== Pleckstrin homology-like domain, family B, member 2 (Phldb2), Rattus norvegicus ==

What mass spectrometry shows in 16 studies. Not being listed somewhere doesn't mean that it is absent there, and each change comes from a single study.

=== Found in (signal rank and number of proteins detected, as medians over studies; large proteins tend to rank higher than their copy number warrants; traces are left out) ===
- cardiomyocytes	no. 1400 of 5500 (1 study)
- INS-1E cells	no. 2100 of 10000 (1 study)
- bone marrow mesenchymal stromal cells	no. 2000 of 7300 (1 study)
- lung	no. 2800 of 7600 (2 studies, 2600 to 2900)
- INS-1 cells	no. 2300 of 5000 (1 study)
- liver	no. 2400 of 5300 (2 studies, 1700 to 3000)
- heart	no. 2700 of 6400 (3 studies, 1700 to 3800)
- kidney	no. 3300 of 7300 (3 studies, 2200 to 3300)
- kidney tubules	no. 3000 of 5900 (1 study)
- glomerulus	no. 3200 of 6200 (1 study)
- atrial cardiomyocytes	no. 2800 of 4400 (1 study)
- heart primordium	no. 4100 of 7200 (1 study)
- primitive heart tube	no. 4900 of 7100 (1 study)

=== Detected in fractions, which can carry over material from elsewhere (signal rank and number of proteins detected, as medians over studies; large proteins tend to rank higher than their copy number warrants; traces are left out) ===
- INS-1E cells, nucleus	no. 570 of 9300 (1 study)

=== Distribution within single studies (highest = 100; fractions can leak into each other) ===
- fractions of INS-1E cells: nucleus 100, whole 13, cytoplasm 7, membranes 6

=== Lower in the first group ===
- thapsigargin 200 nM (24 h) vs untreated, in rat INS-1E insulinoma cells: 1.3× (n=2)

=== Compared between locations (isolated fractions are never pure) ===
- cytoplasm vs total lysate, in Rattus norvegicus INS-1E cells: 2.4× lower (n=3)
- membrane fraction vs total lysate, in Rattus norvegicus INS-1E cells: 2.4× lower (n=3)
- nucleus vs total lysate, in Rattus norvegicus INS-1E cells: 7.5× higher (n=3)

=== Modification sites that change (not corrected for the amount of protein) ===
- S199 phosphorylation (D3ZTL3): hyperosmotic stress vs untreated, in differentiated rat L6 myotubes: 1.9× lower (n=3)
- S203 phosphorylation (D3ZTL3): hyperosmotic stress vs untreated, in differentiated rat L6 myotubes: 1.6× lower (n=3)
- S333 phosphorylation (D3ZTL3): hyperosmotic stress vs untreated, in differentiated rat L6 myotubes: 5.8× lower (n=3)
- S344 phosphorylation (D3ZTL3): TPA vs untreated, in differentiated rat L6 myotubes: 7× higher (n=3)
- S347 phosphorylation (D3ZTL3): TPA vs untreated, in differentiated rat L6 myotubes: 7× higher (n=3)
- S73 phosphorylation (D3ZTL3): hyperosmotic stress vs untreated, in differentiated rat L6 myotubes: 2× lower (n=3)